**Membrane and myofilament proteins of neonatal rat cardiomyocytes transfected with a control miRNA (1 to 244 of 1469)**

Cardiomyocytes were isolated from newborn rat hearts, cultured, and transfected with a non-targeting negative-control microRNA as the reference condition for a miR-132 overexpression experiment. A commercial extraction kit was used to remove soluble cytosolic proteins, leaving a fraction enriched in membrane-bound and myofilament proteins for analysis. miR-132 is a microRNA that drives pathological cardiomyocyte growth in heart failure models.

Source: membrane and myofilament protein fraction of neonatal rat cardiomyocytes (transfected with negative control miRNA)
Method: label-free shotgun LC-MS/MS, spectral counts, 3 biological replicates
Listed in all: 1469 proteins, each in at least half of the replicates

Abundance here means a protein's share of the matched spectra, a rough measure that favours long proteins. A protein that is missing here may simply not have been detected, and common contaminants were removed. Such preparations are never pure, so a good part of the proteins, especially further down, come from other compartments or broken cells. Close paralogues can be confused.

1. Actg1 (Actin, cytoplasmic 2)	1.2%, usual location: cytoplasm and cytoskeleton
2. Vim (Vimentin)	1%, usual location: cytoplasm and cytoskeleton
3. Hspa5 (Endoplasmic reticulum chaperone BiP)	0.97%, usual location: endoplasmic reticulum and melanosome
4. Hsp90b1 (Endoplasmin)	0.91%, usual location: endoplasmic reticulum and sarcoplasmic reticulum lumen
5. Hspd1 (60 kDa heat shock protein, mitochondrial)	0.77%, usual location: mitochondrion
6. Pdia3 (Protein disulfide-isomerase A3)	0.72%, usual location: endoplasmic reticulum and melanosome
7. Flna (Filamin A)	0.69%
8. Des (Desmin)	0.69%, usual location: cytoplasm and myofibril
9. P4hb (Protein disulfide-isomerase)	0.67%, usual location: endoplasmic reticulum and melanosome
10. Lrp1 (Prolow-density lipoprotein receptor-related protein 1)	0.64%, usual location: cell membrane and membrane
11. Atp5f1a (ATP synthase F(1) complex subunit alpha, mitochondrial)	0.64%, usual location: mitochondrion and cell membrane
12. Aco2 (Aconitate hydratase, mitochondrial)	0.62%, usual location: mitochondrion
13. Atp5f1b (ATP synthase F(1) complex catalytic subunit beta, mitochondrial)	0.57%, usual location: mitochondrion
14. Calr (Calreticulin)	0.53%, usual location: endoplasmic reticulum and cytoplasm
15. Hspa9 (Stress-70 protein, mitochondrial)	0.53%, usual location: mitochondrion and nucleus
16. Plec (Plectin)	0.51%, usual location: cytoplasm and cytoskeleton
17. Myh9 (Myosin-9)	0.5%, usual location: cytoplasm and cytoskeleton
18. Atp2a2 (Sarcoplasmic/endoplasmic reticulum calcium ATPase 2)	0.49%, usual location: endoplasmic reticulum and sarcoplasmic reticulum membrane
19. Acta2 (Actin, aortic smooth muscle)	0.48%, usual location: cytoplasm and cytoskeleton
20. Tpm1 (Tropomyosin alpha-1 chain)	0.47%, usual location: cytoplasm and cytoskeleton
21. Col1a1 (Collagen alpha-1(I) chain)	0.46%, usual location: secreted and extracellular space
22. Tln1 (Talin 1)	0.46%
23. Ahnak (AHNAK nucleoprotein)	0.45%
24. Uggt1 (UDP-glucose:glycoprotein glucosyltransferase 1)	0.44%, usual location: endoplasmic reticulum
25. Actn2 (Actinin alpha 2)	0.44%
26. Myh7 (Myosin-7)	0.42%, usual location: cytoplasm and myofibril
27. Hadha (Trifunctional enzyme subunit alpha, mitochondrial)	0.41%, usual location: mitochondrion
28. Atp1a1 (Sodium/potassium-transporting ATPase subunit alpha-1)	0.41%, usual location: cell membrane and basolateral cell membrane
29. Cltc (Clathrin heavy chain 1)	0.4%, usual location: cytoplasmic vesicle membrane and membrane
30. Pdia4 (Protein disulfide-isomerase A4)	0.38%, usual location: endoplasmic reticulum and melanosome
31. P4ha1 (Prolyl 4-hydroxylase subunit alpha-1)	0.37%, usual location: endoplasmic reticulum
32. Sptbn1 (Spectrin beta chain)	0.36%
33. Igf2r (Cation-independent mannose-6-phosphate receptor)	0.36%
34. Hspa8 (Heat shock cognate 71 kDa protein)	0.34%, usual location: cytoplasm and melanosome
35. Hyou1 (Hypoxia up-regulated protein 1)	0.34%, usual location: endoplasmic reticulum
36. Sptan1 (Spectrin alpha chain, non-erythrocytic 1)	0.34%, usual location: cytoplasm and cytoskeleton
37. Ogdh (2-oxoglutarate dehydrogenase complex component E1)	0.34%, usual location: mitochondrion and nucleus
38. Sdha (Succinate dehydrogenase [ubiquinone] flavoprotein subunit, mitochondrial)	0.33%, usual location: mitochondrion
39. Actn1 (Alpha-actinin-1)	0.33%, usual location: cytoplasm and cytoskeleton
40. Nucb2 (Nucleobindin-2)	0.33%, usual location: Golgi and endoplasmic reticulum
41. Serpinh1 (Serpin H1)	0.31%, usual location: endoplasmic reticulum
42. Idh2 (Isocitrate dehydrogenase [NADP], mitochondrial)	0.31%, usual location: mitochondrion
43. Ganab (Glucosidase II alpha subunit)	0.31%
44. Canx (Calnexin)	0.31%, usual location: endoplasmic reticulum and mitochondrion
45. Tubb5 (Tubulin beta-5 chain)	0.3%, usual location: cytoplasm and cytoskeleton
46. Rtn4 (Reticulon-4)	0.29%, usual location: endoplasmic reticulum and cell membrane
47. Anxa2 (Annexin A2)	0.29%, usual location: secreted and extracellular space
48. Ptgis (Prostacyclin synthase)	0.28%, usual location: endoplasmic reticulum
49. Vcp (Transitional endoplasmic reticulum ATPase)	0.28%, usual location: cytoplasm and cytosol
50. Got2 (Aspartate aminotransferase, mitochondrial)	0.28%, usual location: mitochondrion and cell membrane
51. Hnrnpk (Heterogeneous nuclear ribonucleoprotein K)	0.27%, usual location: cytoplasm and nucleus
52. Aldh2 (Aldehyde dehydrogenase, mitochondrial)	0.27%, usual location: mitochondrion
53. Hadhb (Trifunctional enzyme subunit beta, mitochondrial)	0.27%, usual location: mitochondrion and endoplasmic reticulum
54. Pdia6 (Protein disulfide-isomerase A6)	0.27%, usual location: endoplasmic reticulum and cell membrane
55. Hnrnpa3 (Heterogeneous nuclear ribonucleoprotein A3)	0.27%, usual location: nucleus
56. Fn1 (Fibronectin)	0.27%, usual location: secreted and extracellular space
57. Uqcrc1 (Cytochrome b-c1 complex subunit 1, mitochondrial)	0.26%, usual location: mitochondrion
58. Nucb1 (Nucleobindin-1)	0.26%, usual location: Golgi and cytoplasm
59. Aldoa (Fructose-bisphosphate aldolase A)	0.26%, usual location: cytoplasm and myofibril
60. Gnai2 (Guanine nucleotide-binding protein G(i) subunit alpha-2)	0.25%, usual location: cytoplasm and cell membrane
61. Itgb1 (Integrin beta-1)	0.25%, usual location: cell membrane and cell projection
62. Cat (Catalase)	0.25%, usual location: peroxisome
63. Aldh6a1 (Methylmalonate-semialdehyde/malonate-semialdehyde dehydrogenase [acylating], mitochondrial)	0.25%, usual location: mitochondrion
64. Plod2 (Procollagen-lysine,2-oxoglutarate 5-dioxygenase 2)	0.25%, usual location: rough endoplasmic reticulum membrane
65. Actn4 (Alpha-actinin-4)	0.25%, usual location: nucleus and cytoplasm
66. rCG_33456 (Annexin)	0.25%
67. Hk1 (Hexokinase-1)	0.25%, usual location: mitochondrion and cytoplasm
68. Lrpprc (Leucine-rich PPR motif-containing protein, mitochondrial)	0.25%, usual location: mitochondrion and nucleus
69. Uqcrc2 (Cytochrome b-c1 complex subunit 2, mitochondrial)	0.25%, usual location: mitochondrion
70. Mdh2 (Malate dehydrogenase, mitochondrial)	0.25%, usual location: mitochondrion
71. Eef2 (Elongation factor 2)	0.25%, usual location: cytoplasm and nucleus
72. Nnt (proton-translocating NAD(P)(+) transhydrogenase)	0.24%
73. Vcl (Vinculin)	0.24%, usual location: cell membrane and cell junction
74. Ncam1 (Neural cell adhesion molecule 1)	0.24%, usual location: cell membrane
75. Flnb (Filamin B)	0.24%
76. Myof (Myoferlin)	0.24%
77. Vdac1 (Non-selective voltage-gated ion channel VDAC1)	0.24%, usual location: mitochondrion and cell membrane
78. Dld (Dihydrolipoyl dehydrogenase, mitochondrial)	0.23%, usual location: mitochondrion and nucleus
79. Pgk1 (Phosphoglycerate kinase 1)	0.23%, usual location: cytoplasm and cytosol
80. Ncl (Nucleolin)	0.23%, usual location: nucleus and nucleolus
81. Hnrnpm (Heterogeneous nuclear ribonucleoprotein M)	0.23%, usual location: nucleus
82. Gapdh (Glyceraldehyde-3-phosphate dehydrogenase)	0.22%, usual location: cytoplasm and cytosol
83. Oxct1 (Succinyl-CoA:3-ketoacid coenzyme A transferase 1, mitochondrial)	0.22%, usual location: mitochondrion
84. Rrbp1 (Ribosome-binding protein 1)	0.22%
85. Scp2 (Sterol carrier protein 2)	0.22%, usual location: peroxisome and cytoplasm
86. Hnrnpu (Heterogeneous nuclear ribonucleoprotein U)	0.21%, usual location: nucleus and chromosome
87. Ctnna1 (Catenin alpha-1)	0.21%
88. Ndufs1 (NADH-ubiquinone oxidoreductase 75 kDa subunit, mitochondrial)	0.21%, usual location: mitochondrion
89. Tagln2 (Transgelin-2)	0.21%
90. Myl2 (Myosin regulatory light chain 2, ventricular/cardiac muscle isoform)	0.21%, usual location: cytoplasm and myofibril
91. Pdha1 (Pyruvate dehydrogenase E1 component subunit alpha, somatic form, mitochondrial)	0.21%, usual location: mitochondrion
92. Trap1 (Heat shock protein 75 kDa, mitochondrial)	0.21%, usual location: mitochondrion
93. Hnrnpa1 (Heterogeneous nuclear ribonucleoprotein A1)	0.21%, usual location: nucleus and cytoplasm
94. Msn (Moesin)	0.2%, usual location: cell membrane and cytoplasm
95. Glud1 (Glutamate dehydrogenase 1, mitochondrial)	0.2%, usual location: mitochondrion and endoplasmic reticulum
96. Acadl (Long-chain specific acyl-CoA dehydrogenase, mitochondrial)	0.2%, usual location: mitochondrion
97. Tnnt2 (Troponin T, cardiac muscle)	0.2%
98. Slc25a4 (ADP/ATP translocase 1)	0.2%, usual location: mitochondrion and membrane
99. Tagln (Transgelin)	0.19%, usual location: cytoplasm
100. Etfa (Electron transfer flavoprotein subunit alpha, mitochondrial)	0.19%, usual location: mitochondrion
101. Etfb (Electron transfer flavoprotein subunit beta)	0.19%, usual location: mitochondrion
102. Oat (Ornithine aminotransferase, mitochondrial)	0.19%, usual location: mitochondrion
103. Itgav (Integrin subunit alpha V)	0.18%
104. Hspg2 (Heparan sulfate proteoglycan 2)	0.18%
105. Acat1 (Acetyl-CoA acetyltransferase, mitochondrial)	0.18%, usual location: mitochondrion
106. Pdhb (Pyruvate dehydrogenase E1 component subunit beta, mitochondrial)	0.18%, usual location: mitochondrion
107. Rcn1 (Reticulocalbin-1)	0.18%
108. Prdx1 (Peroxiredoxin-1)	0.18%, usual location: cytoplasm
109. Lonp1 (Lon protease homolog, mitochondrial)	0.18%, usual location: mitochondrion
110. Eno1 (Alpha-enolase)	0.18%, usual location: cytoplasm and cell membrane
111. Tuba1c (Tubulin alpha-1C chain)	0.18%, usual location: cytoplasm and cytoskeleton
112. P3h1 (Prolyl 3-hydroxylase 1)	0.18%, usual location: endoplasmic reticulum and secreted
113. Mfge8 (Lactadherin)	0.18%, usual location: membrane and secreted
114. Lamc1 (Laminin subunit gamma-1)	0.18%
115. Sf3b1 (Splicing factor 3B subunit 1)	0.18%
116. Tpm4 (Tropomyosin alpha-4 chain)	0.18%, usual location: cytoplasm and cytoskeleton
117. Eef1a1 (Elongation factor 1-alpha 1)	0.17%, usual location: cytoplasm and nucleus
118. P4ha2 (procollagen-proline 4-dioxygenase)	0.17%
119. Tufm (Elongation factor Tu, mitochondrial)	0.17%, usual location: mitochondrion
120. Hnrnpa2b1 (Heterogeneous nuclear ribonucleoproteins A2/B1)	0.17%, usual location: nucleus and cytoplasm
121. Acsf2 (Medium-chain acyl-CoA ligase ACSF2, mitochondrial)	0.17%, usual location: mitochondrion
122. Ctsd (Cathepsin D)	0.17%, usual location: lysosome and melanosome
123. Etfdh (Electron transfer flavoprotein-ubiquinone oxidoreductase, mitochondrial)	0.17%, usual location: mitochondrion
124. Hnrnpl (Heterogeneous nuclear ribonucleoprotein L)	0.17%, usual location: nucleus and nucleoplasm
125. Esyt1 (Extended synaptotagmin-1)	0.17%, usual location: endoplasmic reticulum and cell membrane
126. Rcn3 (Reticulocalbin-3)	0.17%, usual location: endoplasmic reticulum
127. Hsd17b10 (3-hydroxyacyl-CoA dehydrogenase type-2)	0.16%, usual location: mitochondrion
128. Hmgb1 (High mobility group protein B1)	0.16%, usual location: nucleus and cytoplasm
129. Jup (Junction plakoglobin)	0.16%, usual location: cell junction and adherens junction
130. Hspe1 (10 kDa heat shock protein, mitochondrial)	0.16%, usual location: mitochondrion
131. Rcn2 (Reticulocalbin-2)	0.16%, usual location: endoplasmic reticulum
132. Rpn1 (Dolichyl-diphosphooligosaccharide--protein glycosyltransferase subunit 1)	0.16%, usual location: endoplasmic reticulum
133. Mrc2 (C-type mannose receptor 2)	0.16%, usual location: cell membrane
134. Gnb1 (Guanine nucleotide-binding protein G(I)/G(S)/G(T) subunit beta-1)	0.16%
135. Rab14 (Ras-related protein Rab-14)	0.16%, usual location: recycling endosome and early endosome membrane
136. Idh3a (Isocitrate dehydrogenase [NAD] subunit alpha, mitochondrial)	0.15%, usual location: mitochondrion
137. Ckap4 (Cytoskeleton-associated protein 4)	0.15%
138. Acaa2 (3-ketoacyl-CoA thiolase, mitochondrial)	0.15%, usual location: mitochondrion
139. Por (NADPH--cytochrome P450 reductase)	0.15%, usual location: endoplasmic reticulum
140. Col1a2 (Collagen alpha-2(I) chain)	0.15%, usual location: secreted and extracellular space
141. Gls (Glutaminase kidney isoform, mitochondrial)	0.15%, usual location: mitochondrion and cytoplasm
142. Acaa1a (3-ketoacyl-CoA thiolase A, peroxisomal)	0.15%, usual location: peroxisome
143. Cspg4 (Chondroitin sulfate proteoglycan 4)	0.15%, usual location: cell membrane and apical cell membrane
144. Ddx39b (Spliceosome RNA helicase Ddx39b)	0.15%, usual location: nucleus and cytoplasm
145. Calu (Calumenin)	0.15%, usual location: endoplasmic reticulum and Golgi
146. Vat1 (Synaptic vesicle membrane protein VAT-1 homolog)	0.15%, usual location: cytoplasm and mitochondrion
147. Col3a1 (Collagen alpha-1(III) chain)	0.15%, usual location: secreted and extracellular space
148. Basp1 (Brain acid soluble protein 1)	0.15%, usual location: cell membrane and cell projection
149. Tkt (Transketolase)	0.15%
150. Khsrp (Far upstream element-binding protein 2)	0.15%, usual location: nucleus and cytoplasm
151. Nt5e (5'-nucleotidase)	0.15%, usual location: cell membrane
152. Slc3a2 (Amino acid transporter heavy chain SLC3A2)	0.15%, usual location: apical cell membrane and cell membrane
153. Hsp90ab1 (Heat shock protein HSP 90-beta)	0.15%, usual location: cytoplasm and melanosome
154. Ppib (Peptidyl-prolyl cis-trans isomerase B)	0.14%, usual location: endoplasmic reticulum and melanosome
155. Flnc (Filamin-C)	0.14%, usual location: cytoplasm and membrane
156. Pc (Pyruvate carboxylase, mitochondrial)	0.14%, usual location: mitochondrion
157. Aldh18a1 (Delta-1-pyrroline-5-carboxylate synthase)	0.14%
158. Erp44 (Endoplasmic reticulum resident protein 44)	0.14%
159. Slmap (Sarcolemmal membrane-associated protein)	0.14%, usual location: cell membrane and sarcolemma
160. Atp5pd (ATP synthase peripheral stalk subunit d, mitochondrial)	0.14%, usual location: mitochondrion
161. Cald1 (Non-muscle caldesmon)	0.14%, usual location: cytoplasm and cytoskeleton
162. Rab2a (Ras-related protein Rab-2A)	0.14%, usual location: endoplasmic reticulum and melanosome
163. Pabpc1 (Polyadenylate-binding protein 1)	0.14%, usual location: cytoplasm and stress granule
164. Tor1aip1 (Torsin-1A-interacting protein 1)	0.14%, usual location: nucleus
165. Txndc5 (protein disulfide-isomerase)	0.14%
166. Sfpq (Splicing factor proline and glutamine rich)	0.14%
167. Tmed10 (Transmembrane emp24 domain-containing protein 10)	0.13%, usual location: endoplasmic reticulum and Golgi
168. Atp6v1a (V-type proton ATPase catalytic subunit A)	0.13%
169. Dpysl2 (Dihydropyrimidinase-related protein 2)	0.13%, usual location: cytoplasm and cytosol
170. Atp5pb (ATP synthase peripheral stalk subunit b, mitochondrial)	0.13%, usual location: mitochondrion
171. Glg1 (Golgi apparatus protein 1)	0.13%, usual location: Golgi and cytoplasm
172. Dlat (Dihydrolipoyllysine-residue acetyltransferase component of pyruvate dehydrogenase complex, mitochondrial)	0.13%, usual location: mitochondrion
173. Lrpap1 (Alpha-2-macroglobulin receptor-associated protein)	0.13%, usual location: rough endoplasmic reticulum lumen and endoplasmic reticulum
174. Aldh7a1 (Alpha-aminoadipic semialdehyde dehydrogenase)	0.13%, usual location: cytoplasm and cytosol
175. Dysf (Dysferlin)	0.13%
176. Rab7a (Ras-related protein Rab-7a)	0.13%, usual location: cytoplasmic vesicle and phagosome membrane
177. Atp5f1c (ATP synthase F(1) complex subunit gamma, mitochondrial)	0.13%, usual location: mitochondrion
178. Alcam (CD166 antigen)	0.13%, usual location: cell membrane and cell projection
179. rCG_42519 (Citrate synthase)	0.13%
180. Prkcsh (Glucosidase 2 subunit beta)	0.13%
181. Clu (Clusterin)	0.13%, usual location: secreted and nucleus
182. Hibadh (3-hydroxyisobutyrate dehydrogenase, mitochondrial)	0.13%, usual location: mitochondrion
183. Ddx5 (Probable ATP-dependent RNA helicase DDX5)	0.13%
184. Npm1 (Nucleophosmin)	0.13%, usual location: nucleus and nucleolus
185. Ctnnb1 (Catenin beta-1)	0.13%, usual location: cytoplasm and nucleus
186. Aldh1l2 (10-formyltetrahydrofolate dehydrogenase)	0.13%
187. Idh3B (Isocitrate dehydrogenase [NAD] subunit beta, mitochondrial)	0.12%, usual location: mitochondrion
188. Aldh9a1 (4-trimethylaminobutyraldehyde dehydrogenase)	0.12%, usual location: cytoplasm and cytosol
189. Rab1b (Ras-related protein Rab-1B)	0.12%, usual location: cytoplasm and membrane
190. Rpl4 (Large ribosomal subunit protein uL4)	0.12%, usual location: cytoplasm
191. Ctsb (Cathepsin B)	0.12%, usual location: lysosome and melanosome
192. Lman1 (Protein ERGIC-53)	0.12%, usual location: endoplasmic reticulum and Golgi
193. Tpr (Nucleoprotein TPR)	0.12%, usual location: nucleus and nuclear pore complex
194. Cacna2d1 (Voltage-dependent calcium channel subunit alpha-2/delta-1)	0.12%, usual location: membrane and cell membrane
195. Ppia (Peptidyl-prolyl cis-trans isomerase A)	0.12%, usual location: cytoplasm and secreted
196. Cct5 (T-complex protein 1 subunit epsilon)	0.12%, usual location: cytoplasm and cytoskeleton
197. Cnn2 (Calponin)	0.12%
198. Erp29 (Endoplasmic reticulum resident protein 29)	0.12%, usual location: endoplasmic reticulum and melanosome
199. Hdlbp (Vigilin)	0.12%, usual location: cytoplasm and nucleus
200. Letm1 (Mitochondrial proton/calcium exchanger protein)	0.12%, usual location: mitochondrion
201. Rab11b (Ras-related protein Rab-11B)	0.12%, usual location: recycling endosome membrane and cytoplasmic vesicle
202. Trim28 (Transcription intermediary factor 1-beta)	0.12%, usual location: nucleus
203. Hspa4 (Heat shock 70 kDa protein 4)	0.12%, usual location: cytoplasm
204. Pck2 (Phosphoenolpyruvate carboxykinase)	0.11%
205. Lnpep (Leucyl-cystinyl aminopeptidase)	0.11%, usual location: cell membrane and endomembrane system
206. Matr3 (Matrin-3)	0.11%, usual location: nucleus
207. Echs1 (Enoyl-CoA hydratase, mitochondrial)	0.11%, usual location: mitochondrion
208. Plod1 (Procollagen-lysine,2-oxoglutarate 5-dioxygenase 1)	0.11%, usual location: rough endoplasmic reticulum membrane
209. Dbn1 (Drebrin)	0.11%, usual location: cytoplasm and cell projection
210. Itga1 (Integrin alpha-1)	0.11%, usual location: membrane
211. Phb2 (Prohibitin-2)	0.11%, usual location: mitochondrion and cytoplasm
212. Pcbp1 (Poly(rC) binding protein 1)	0.11%
213. Uqcrfs1 (Cytochrome b-c1 complex subunit Rieske, mitochondrial)	0.11%, usual location: mitochondrion
214. Pcca (Propionyl-CoA carboxylase alpha chain, mitochondrial)	0.11%, usual location: mitochondrion
215. Cp (Ceruloplasmin)	0.11%, usual location: secreted
216. Mcam (Cell surface glycoprotein MUC18)	0.11%, usual location: cell membrane and perikaryon
217. Pgrmc1 (Membrane-associated progesterone receptor component 1)	0.11%, usual location: microsome membrane and smooth endoplasmic reticulum membrane
218. Tmem43 (Transmembrane protein 43)	0.11%, usual location: endoplasmic reticulum and nucleus
219. Vdac2 (Non-selective voltage-gated ion channel VDAC2)	0.11%, usual location: mitochondrion and membrane
220. Myh10 (Myosin-10)	0.11%, usual location: cell projection and lamellipodium
221. Cavin1 (Caveolae-associated protein 1)	0.11%, usual location: membrane and caveola
222. Hnrnpf (Heterogeneous nuclear ribonucleoprotein F)	0.11%, usual location: nucleus and nucleoplasm
223. Dpysl3 (Dihydropyrimidinase-related protein 3)	0.11%, usual location: cytoplasm and cell projection
224. Rap1b (Ras-related protein Rap-1b)	0.11%, usual location: cell membrane and cytoplasm
225. Nsf (Vesicle-fusing ATPase)	0.11%, usual location: cytoplasm
226. Wdr1 (WD repeat-containing protein 1)	0.11%, usual location: cytoplasm and cytoskeleton
227. Eif4a1 (RNA helicase)	0.11%
228. Cct8 (T-complex protein 1 subunit theta)	0.11%
229. Rack1 (Small ribosomal subunit protein RACK1)	0.11%, usual location: cell membrane and cytoplasm
230. Ybx1 (Y-box-binding protein 1)	0.11%, usual location: cytoplasm and nucleus
231. Hk2 (Hexokinase-2)	0.11%, usual location: mitochondrion and cytoplasm
232. Fhl2 (Four and a half LIM domains protein 2)	0.11%, usual location: cytoplasm and nucleus
233. Prdx4 (Peroxiredoxin-4)	0.11%, usual location: cytoplasm and endoplasmic reticulum
234. Dnajc3 (DnaJ homolog subfamily C member 3)	0.1%, usual location: endoplasmic reticulum
235. Ctnnd1 (Catenin delta 1)	0.1%
236. Cox4i1 (Cytochrome c oxidase subunit 4 isoform 1, mitochondrial)	0.1%, usual location: mitochondrion
237. Mccc2 (Methylcrotonoyl-CoA carboxylase beta chain, mitochondrial)	0.1%, usual location: mitochondrion
238. Pdlim5 (PDZ and LIM domain protein 5)	0.1%, usual location: postsynaptic density and presynapse
239. Sec31a (Protein transport protein Sec31A)	0.1%, usual location: cytoplasm and cytoplasmic vesicle
240. Sf3b3 (Splicing factor 3B subunit 3)	0.1%
241. Ywhaz (14-3-3 protein zeta/delta)	0.1%, usual location: cytoplasm and melanosome
242. Anpep (Aminopeptidase N)	0.1%, usual location: cell membrane
243. Aldh4a1 (Delta-1-pyrroline-5-carboxylate dehydrogenase, mitochondrial)	0.1%, usual location: mitochondrion
244. Rpn2 (Dolichyl-diphosphooligosaccharide--protein glycosyltransferase subunit 2)	0.1%, usual location: endoplasmic reticulum

Endoplasmic reticulum chaperones and folding enzymes (BiP, endoplasmin, protein disulfide-isomerases, calreticulin) rank near the top, alongside mitochondrial enzymes and cytoskeletal and sarcomeric proteins such as desmin, alpha-actinin-2, beta-myosin heavy chain and the calcium pump SERCA2. Collagen I, vimentin and prostacyclin synthase point to non-myocyte cells, probably fibroblasts, in the primary culture; vimentin outranks every cardiomyocyte marker, so the material is less pure than its name suggests. Values are shares of total spectral counts, not absolute amounts, and spectral counts tend to favour large proteins.